# SLA-DQA1, SLA class II histocompatibility antigen, DQ haplotype D alpha chain, Sus scrofa [P15981]

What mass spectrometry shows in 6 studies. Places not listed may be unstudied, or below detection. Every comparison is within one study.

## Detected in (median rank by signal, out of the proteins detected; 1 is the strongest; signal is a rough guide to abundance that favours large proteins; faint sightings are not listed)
- lung: rank 1000 of 4600 (1 study)
- endometrium: rank 1200 of 5100 (1 study)
- lung lower lobe: rank 1300 of 3200 (1 study)
- lung upper lobe: rank 1300 of 2900 (1 study)
- kidney: rank 2200 of 3300 (1 study)
- pancreas: rank 2900 of 6000 (1 study)
- anterior pituitary cells: rank 3400 of 6400 (1 study)